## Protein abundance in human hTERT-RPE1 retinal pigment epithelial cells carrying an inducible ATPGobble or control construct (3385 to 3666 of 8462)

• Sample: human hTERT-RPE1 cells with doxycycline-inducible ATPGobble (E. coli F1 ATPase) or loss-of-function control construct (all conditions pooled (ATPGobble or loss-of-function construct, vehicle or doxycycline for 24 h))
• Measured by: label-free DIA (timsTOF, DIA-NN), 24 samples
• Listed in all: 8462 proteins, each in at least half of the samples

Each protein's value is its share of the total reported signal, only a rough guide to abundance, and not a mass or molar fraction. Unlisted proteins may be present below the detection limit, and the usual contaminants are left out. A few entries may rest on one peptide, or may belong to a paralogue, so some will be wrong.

SLC4A1AP (Kanadaptin): 32 ppm; LMOD1 (Leiomodin-1): 32 ppm; IARS2 (Isoleucine--tRNA ligase, mitochondrial): 32 ppm; TOE1 (Target of EGR1 protein 1): 32 ppm; MRPL28 (Large ribosomal subunit protein bL28m): 32 ppm; PSPH (Phosphoserine phosphatase): 32 ppm; KIF20A (Kinesin-like protein KIF20A): 32 ppm; LIMD1 (LIM domain-containing protein 1): 32 ppm; NSD2 (Histone-lysine N-methyltransferase NSD2): 32 ppm; UBAP1 (Ubiquitin-associated protein 1): 32 ppm; MKI67 (Proliferation marker protein Ki-67): 32 ppm; COA7 (Cytochrome c oxidase assembly factor 7): 32 ppm; CLPB (Mitochondrial disaggregase): 32 ppm; NCBP3 (Nuclear cap-binding protein subunit 3): 32 ppm; IL6ST (Interleukin-6 receptor subunit beta): 32 ppm; INTS7 (Integrator complex subunit 7): 32 ppm; RNF7 (RING-box protein 2): 32 ppm; BCL2L1 (Bcl-2-like protein 1): 32 ppm; TRMT5 (tRNA (guanine(37)-N(1))-methyltransferase): 32 ppm; JUND (Transcription factor JunD): 32 ppm; COMMD4 (COMM domain-containing protein 4): 32 ppm.
NUF2 (Kinetochore protein Nuf2): 32 ppm; SFSWAP (Splicing factor, suppressor of white-apricot homolog): 32 ppm; RWDD1 (RWD domain-containing protein 1): 32 ppm; FAM107B (Protein FAM107B): 32 ppm; SIPA1 (Signal-induced proliferation-associated protein 1): 32 ppm; ATL2 (Atlastin-2): 32 ppm; ECD (Protein ecdysoneless homolog): 32 ppm; SMYD3 (Histone-lysine N-methyltransferase SMYD3): 32 ppm; RING1 (E3 ubiquitin-protein ligase RING1): 32 ppm; CPNE7 (Copine-7): 32 ppm; ALG2 (Alpha-1,3/1,6-mannosyltransferase ALG2): 32 ppm; IVNS1ABP (Influenza virus NS1A-binding protein): 32 ppm; OSBPL8 (Oxysterol-binding protein-related protein 8): 32 ppm; FAM177A1 (Protein FAM177A1): 32 ppm; ATP5MK (ATP synthase F(0) complex subunit k, mitochondrial): 32 ppm; POLR3F (DNA-directed RNA polymerase III subunit RPC6): 32 ppm; RHOT2 (Mitochondrial Rho GTPase 2): 32 ppm; ADGRE5 (Adhesion G protein-coupled receptor E5): 32 ppm; YTHDC1 (YTH domain-containing protein 1): 31 ppm; MRPL41 (Large ribosomal subunit protein mL41): 31 ppm; NID2 (Nidogen-2): 31 ppm.
AFDN (Afadin): 31 ppm; DNAJC2 (DnaJ homolog subfamily C member 2): 31 ppm; LACTB2 (Endoribonuclease LACTB2): 31 ppm; DAPK1 (Death-associated protein kinase 1): 31 ppm; ACOT13 (Acyl-coenzyme A thioesterase 13): 31 ppm; P3H2 (Prolyl 3-hydroxylase 2): 31 ppm; IRF2BPL (Probable E3 ubiquitin-protein ligase IRF2BPL): 31 ppm; HIBCH (3-hydroxyisobutyryl-CoA hydrolase, mitochondrial): 31 ppm; PCYT2 (Ethanolamine-phosphate cytidylyltransferase): 31 ppm; CTDSPL2 (CTD small phosphatase-like protein 2): 31 ppm; PRCC (Proline-rich protein PRCC): 31 ppm; RETREG3 (Reticulophagy regulator 3): 31 ppm; NME3 (Nucleoside diphosphate kinase 3): 31 ppm; SPTLC2 (Serine palmitoyltransferase 2): 31 ppm; LEMD2 (LEM domain-containing protein 2): 31 ppm; GATD3 (Glutamine amidotransferase-like class 1 domain-containing protein 3, mitochondrial): 31 ppm; TBCEL (Tubulin-specific chaperone cofactor E-like protein): 31 ppm; TAPBP (Tapasin): 31 ppm; GOLGA5 (Golgin subfamily A member 5): 31 ppm; TAF6L (TAF6-like RNA polymerase II p300/CBP-associated factor-associated factor 65 kDa subunit 6L): 31 ppm; DDX54 (ATP-dependent RNA helicase DDX54): 31 ppm.
ATG9A (Autophagy-related protein 9A): 31 ppm; RNASEH2A (Ribonuclease H2 subunit A): 31 ppm; KIF23 (Kinesin-like protein KIF23): 31 ppm; MAPK8 (Mitogen-activated protein kinase 8): 31 ppm; SBF1 (Myotubularin-related protein 5): 31 ppm; CCDC43 (Coiled-coil domain-containing protein 43): 31 ppm; ARHGEF10 (Rho guanine nucleotide exchange factor 10): 31 ppm; DNAAF5 (Dynein axonemal assembly factor 5): 31 ppm; ACADSB (Short/branched chain specific acyl-CoA dehydrogenase, mitochondrial): 31 ppm; QTRT1 (Queuine tRNA-ribosyltransferase catalytic subunit 1): 31 ppm; URI1 (Unconventional prefoldin RPB5 interactor 1): 31 ppm; PTTG1IP (Pituitary tumor-transforming gene 1 protein-interacting protein): 31 ppm; YIPF4 (Protein YIPF4): 31 ppm; MTERF3 (Transcription termination factor 3, mitochondrial): 31 ppm; ISY1 (Pre-mRNA-splicing factor ISY1 homolog): 31 ppm; NELFB (Negative elongation factor B): 31 ppm; RBM12B (RNA-binding protein 12B): 31 ppm; SPAG7 (Sperm-associated antigen 7): 31 ppm; UBE2C (Ubiquitin-conjugating enzyme E2 C): 31 ppm; PPP1R12C (Protein phosphatase 1 regulatory subunit 12C): 31 ppm; MT1X (Metallothionein-1X): 31 ppm.
KHDRBS3 (KH domain-containing, RNA-binding, signal transduction-associated protein 3): 31 ppm; AP1S2 (AP-1 complex subunit sigma-2): 31 ppm; ANKHD1 (Ankyrin repeat and KH domain-containing protein 1): 31 ppm; GLMN (Glomulin): 31 ppm; RAB27A (Ras-related protein Rab-27A): 31 ppm; SPTBN2 (Spectrin beta chain, non-erythrocytic 2): 31 ppm; TRMT61A (tRNA (adenine(58)-N(1))-methyltransferase catalytic subunit TRMT61A): 31 ppm; FOCAD (Focadhesin): 31 ppm; RAPGEF2 (Rap guanine nucleotide exchange factor 2): 31 ppm; CENPB (Major centromere autoantigen B): 31 ppm; PSME4 (Proteasome activator complex subunit 4): 31 ppm; PAK4 (Serine/threonine-protein kinase PAK 4): 31 ppm; MTCL1 (Microtubule cross-linking factor 1): 31 ppm; MEPCE (7SK snRNA methylphosphate capping enzyme): 31 ppm; MMUT (Methylmalonyl-CoA mutase, mitochondrial): 31 ppm; SPIN1 (Spindlin-1): 31 ppm; UBP1 (Upstream-binding protein 1): 31 ppm; SHTN1 (Shootin-1): 31 ppm; MRPS30 (Large ribosomal subunit protein mL65): 30 ppm; GSDMD (Gasdermin-D): 30 ppm; PAIP2 (Polyadenylate-binding protein-interacting protein 2): 30 ppm.
TATDN1 (Deoxyribonuclease TATDN1): 30 ppm; ARPP19 (cAMP-regulated phosphoprotein 19): 30 ppm; RICTOR (Rapamycin-insensitive companion of mTOR): 30 ppm; CCDC88A (Girdin): 30 ppm; IFT56 (Intraflagellar transport protein 56): 30 ppm; VPS36 (Vacuolar protein-sorting-associated protein 36): 30 ppm; NCOA7 (Nuclear receptor coactivator 7): 30 ppm; CDC23 (Cell division cycle protein 23 homolog): 30 ppm; TOX4 (TOX high mobility group box family member 4): 30 ppm; CDIPT (CDP-diacylglycerol--inositol 3-phosphatidyltransferase): 30 ppm; NDRG1 (Protein NDRG1): 30 ppm; NR3C1 (Glucocorticoid receptor): 30 ppm; PTPRK (Receptor-type tyrosine-protein phosphatase kappa): 30 ppm; POLR1D (DNA-directed RNA polymerases I and III subunit RPAC2): 30 ppm; CTU1 (Cytoplasmic tRNA 2-thiolation protein 1): 30 ppm; FUCA2 (Plasma alpha-L-fucosidase): 30 ppm; TBC1D17 (TBC1 domain family member 17): 30 ppm; PSMC3IP (Homologous-pairing protein 2 homolog): 30 ppm; CYTH3 (Cytohesin-3): 30 ppm; PRKCD (Protein kinase C delta type): 30 ppm; STK10 (Serine/threonine-protein kinase 10): 30 ppm.
LPCAT1 (Lysophosphatidylcholine acyltransferase 1): 30 ppm; KCT2 (Keratinocyte-associated transmembrane protein 2): 30 ppm; SLC25A10 (Mitochondrial dicarboxylate carrier): 30 ppm; DDX24 (ATP-dependent RNA helicase DDX24): 30 ppm; NMNAT1 (Nicotinamide/nicotinic acid mononucleotide adenylyltransferase 1): 30 ppm; STING1 (Stimulator of interferon genes protein): 30 ppm; EXOSC3 (Exosome complex component RRP40): 30 ppm; DCAF1 (DDB1- and CUL4-associated factor 1): 30 ppm; VAMP7 (Vesicle-associated membrane protein 7): 30 ppm; HSP90AA4P (Putative heat shock protein HSP 90-alpha A4): 30 ppm; TTC17 (Tetratricopeptide repeat protein 17): 30 ppm; LENG1 (Leukocyte receptor cluster member 1): 30 ppm; TRIM26 (Tripartite motif-containing protein 26): 30 ppm; TBC1D13 (TBC1 domain family member 13): 30 ppm; HDGFL3 (Hepatoma-derived growth factor-related protein 3): 30 ppm; MZT1 (Mitotic-spindle organizing protein 1): 30 ppm; VPS53 (Vacuolar protein sorting-associated protein 53 homolog): 30 ppm; LSM14B (Protein LSM14 homolog B): 30 ppm; CDC27 (Cell division cycle protein 27 homolog): 30 ppm; WDR74 (WD repeat-containing protein 74): 30 ppm; UBR1 (E3 ubiquitin-protein ligase UBR1): 30 ppm.
KRI1 (Protein KRI1 homolog): 30 ppm; VRK1 (Serine/threonine-protein kinase VRK1): 30 ppm; PHF3 (PHD finger protein 3): 30 ppm; SGF29 (SAGA-associated factor 29): 30 ppm; TOR4A (Torsin-4A): 30 ppm; LOC128706665 (Alternative protein MKKS): 30 ppm; NUB1 (NEDD8 ultimate buster 1): 30 ppm; UBR7 (Putative E3 ubiquitin-protein ligase UBR7): 30 ppm; IDH3G (Isocitrate dehydrogenase [NAD] subunit gamma, mitochondrial): 30 ppm; MBD3 (Methyl-CpG-binding domain protein 3): 30 ppm; ARMC8 (Armadillo repeat-containing protein 8): 30 ppm; PRMT3 (Protein arginine N-methyltransferase 3): 30 ppm; HSPG2 (Basement membrane-specific heparan sulfate proteoglycan core protein): 29 ppm; TOR1A (Torsin-1A): 29 ppm; AATF (Protein AATF): 29 ppm; TRNT1 (CCA tRNA nucleotidyltransferase 1, mitochondrial): 29 ppm; STRIP1 (Striatin-interacting protein 1): 29 ppm; AJUBA (LIM domain-containing protein ajuba): 29 ppm; RIF1 (Telomere-associated protein RIF1): 29 ppm; UBE2R2 (Ubiquitin-conjugating enzyme E2 R2): 29 ppm; CHD8 (Chromodomain-helicase-DNA-binding protein 8): 29 ppm.
EVA1A (Protein eva-1 homolog A): 29 ppm; GCSH (Glycine cleavage system H protein, mitochondrial): 29 ppm; VIPAS39 (Spermatogenesis-defective protein 39 homolog): 29 ppm; WDR33 (pre-mRNA 3' end processing protein WDR33): 29 ppm; TRUB1 (Pseudouridylate synthase TRUB1): 29 ppm; FTSJ1 (tRNA (cytidine(32)/guanosine(34)-2'-O)-methyltransferase): 29 ppm; CALCOCO2 (Calcium-binding and coiled-coil domain-containing protein 2): 29 ppm; ACAP2 (Arf-GAP with coiled-coil, ANK repeat and PH domain-containing protein 2): 29 ppm; AKT2 (RAC-beta serine/threonine-protein kinase): 29 ppm; RAP2B (Ras-related protein Rap-2b): 29 ppm; FECH (Ferrochelatase, mitochondrial): 29 ppm; PLEKHA5 (Pleckstrin homology domain-containing family A member 5): 29 ppm; DLG5 (Disks large homolog 5): 29 ppm; CDK17 (Cyclin-dependent kinase 17): 29 ppm; PIK3R4 (Phosphoinositide 3-kinase regulatory subunit 4): 29 ppm; PHLDA1 (Pleckstrin homology-like domain family A member 1): 29 ppm; SVIL (Supervillin): 29 ppm; NCOR2 (Nuclear receptor corepressor 2): 29 ppm; LRCH1 (Leucine-rich repeat and calponin homology domain-containing protein 1): 29 ppm; MRPL43 (Large ribosomal subunit protein mL43): 29 ppm; SLC44A1 (Choline transporter-like protein 1): 29 ppm.
UBTD1 (Ubiquitin domain-containing protein 1): 29 ppm; TSEN15 (tRNA-splicing endonuclease subunit Sen15): 29 ppm; MICALL1 (MICAL-like protein 1): 29 ppm; NFYA (Nuclear transcription factor Y subunit alpha): 29 ppm; TOMM40 (Mitochondrial import receptor subunit TOM40 homolog): 29 ppm; SNX33 (Sorting nexin-33): 29 ppm; NENF (Neudesin): 29 ppm; DCP1A (mRNA-decapping enzyme 1A): 29 ppm; SCAF11 (Protein SCAF11): 29 ppm; CDC16 (Cell division cycle protein 16 homolog): 29 ppm; RDH14 (Retinol dehydrogenase 14): 29 ppm; BBLN (Bublin coiled-coil protein): 29 ppm; ZFP36L1 (mRNA decay activator protein ZFP36L1): 29 ppm; PAK1IP1 (p21-activated protein kinase-interacting protein 1): 29 ppm; DPP7 (Dipeptidyl peptidase 2): 29 ppm; HMGCS1 (Hydroxymethylglutaryl-CoA synthase, cytoplasmic): 29 ppm; MED25 (Mediator of RNA polymerase II transcription subunit 25): 29 ppm; MRPS34 (Small ribosomal subunit protein mS34): 29 ppm; RRP7A (Ribosomal RNA-processing protein 7 homolog A): 29 ppm; SACM1L (Phosphatidylinositol-3-phosphatase SAC1): 29 ppm; CRAT (Carnitine O-acetyltransferase): 29 ppm.
ATG4B (Cysteine protease ATG4B): 29 ppm; PAAF1 (Proteasomal ATPase-associated factor 1): 29 ppm; CUL7 (Cullin-7): 29 ppm; NEU1 (Sialidase-1): 29 ppm; TXNIP (Thioredoxin-interacting protein): 29 ppm; TREX1 (Three-prime repair exonuclease 1): 29 ppm; MAN2B2 (Epididymis-specific alpha-mannosidase): 29 ppm; EFEMP1 (EGF-containing fibulin-like extracellular matrix protein 1): 29 ppm; CC2D1B (Coiled-coil and C2 domain-containing protein 1B): 29 ppm; NSMAF (Protein FAN): 29 ppm; PPP1R14B (Protein phosphatase 1 regulatory subunit 14B): 29 ppm; ASF1B (Histone chaperone ASF1B): 29 ppm; NIPSNAP2 (Protein NipSnap homolog 2): 29 ppm; GPR176 (G-protein coupled receptor 176): 29 ppm; GJA1 (Gap junction alpha-1 protein): 29 ppm; BIRC6 (Dual E2 ubiquitin-conjugating enzyme/E3 ubiquitin-protein ligase BIRC6): 29 ppm; NLE1 (Notchless protein homolog 1): 29 ppm; CFDP1 (Craniofacial development protein 1): 29 ppm; HCCS (Holocytochrome c-type synthase): 29 ppm; YARS2 (Tyrosine--tRNA ligase, mitochondrial): 29 ppm; PIK3C2A (Phosphatidylinositol 4-phosphate 3-kinase C2 domain-containing subunit alpha): 29 ppm.
COMMD1 (COMM domain-containing protein 1): 29 ppm; SLC25A12 (Electrogenic aspartate/glutamate antiporter SLC25A12, mitochondrial): 29 ppm; FAM120C (Constitutive coactivator of PPAR-gamma-like protein 2): 29 ppm; TEAD1 (Transcriptional enhancer factor TEF-1): 29 ppm; DAGLB (Diacylglycerol lipase-beta): 29 ppm; ASAH1 (Acid ceramidase): 29 ppm; GET4 (Golgi to ER traffic protein 4 homolog): 29 ppm; MSRA (Mitochondrial peptide methionine sulfoxide reductase): 29 ppm; GLTP (Glycolipid transfer protein): 29 ppm; GAK (Cyclin-G-associated kinase): 29 ppm; PNKP (Bifunctional polynucleotide phosphatase/kinase): 29 ppm; POLD2 (DNA polymerase delta subunit 2): 29 ppm; CEP97 (Centrosomal protein of 97 kDa): 29 ppm; ENDOG (Endonuclease G, mitochondrial): 29 ppm; CNOT2 (CCR4-NOT transcription complex subunit 2): 29 ppm; NR2C2AP (Nuclear receptor 2C2-associated protein): 28 ppm; PEPD (Xaa-Pro dipeptidase): 28 ppm; NUDT1 (Oxidized purine nucleoside triphosphate hydrolase): 28 ppm; PDPR (Pyruvate dehydrogenase phosphatase regulatory subunit, mitochondrial): 28 ppm; THOC3 (THO complex subunit 3): 28 ppm; METTL26 (Methyltransferase-like 26): 28 ppm.
SLMAP (Sarcolemmal membrane-associated protein): 28 ppm; DTX3L (E3 ubiquitin-protein ligase DTX3L): 28 ppm; CORO1A (Coronin-1A): 28 ppm; USP4 (Ubiquitin carboxyl-terminal hydrolase 4): 28 ppm; LGALS8 (Galectin-8): 28 ppm; AAR2 (Protein AAR2 homolog): 28 ppm; USP8 (Ubiquitin carboxyl-terminal hydrolase 8): 28 ppm; MMGT1 (ER membrane protein complex subunit 5): 28 ppm; ARFGEF1 (Brefeldin A-inhibited guanine nucleotide-exchange protein 1): 28 ppm; NDUFB9 (NADH dehydrogenase [ubiquinone] 1 beta subcomplex subunit 9): 28 ppm; MRPL21 (Large ribosomal subunit protein bL21m): 28 ppm; SAAL1 (Protein SAAL1): 28 ppm; ATP1B1 (Sodium/potassium-transporting ATPase subunit beta-1): 28 ppm; KIF14 (Kinesin-like protein KIF14): 28 ppm; NF2 (Merlin): 28 ppm; VPS35L (VPS35 endosomal protein-sorting factor-like): 28 ppm; NOL10 (Nucleolar protein 10): 28 ppm; YY1 (Transcriptional repressor protein YY1): 28 ppm; VPS11 (Vacuolar protein sorting-associated protein 11 homolog): 28 ppm; MRPS31 (Small ribosomal subunit protein mS31): 28 ppm; UXT (Protein UXT): 28 ppm.
DPM3 (Dolichol-phosphate mannosyltransferase subunit 3): 28 ppm; CCDC91 (Coiled-coil domain-containing protein 91): 28 ppm; DLC1 (Rho GTPase-activating protein 7): 28 ppm; PIK3C3 (Phosphatidylinositol 3-kinase catalytic subunit type 3): 28 ppm; MRPS26 (Small ribosomal subunit protein mS26): 28 ppm; ELMOD2 (ELMO domain-containing protein 2): 28 ppm; SARM1 (NAD(+) hydrolase SARM1): 28 ppm; ANKRD28 (Serine/threonine-protein phosphatase 6 regulatory ankyrin repeat subunit A): 28 ppm; HMG20B (SWI/SNF-related matrix-associated actin-dependent regulator of chromatin subfamily E member 1-related): 28 ppm.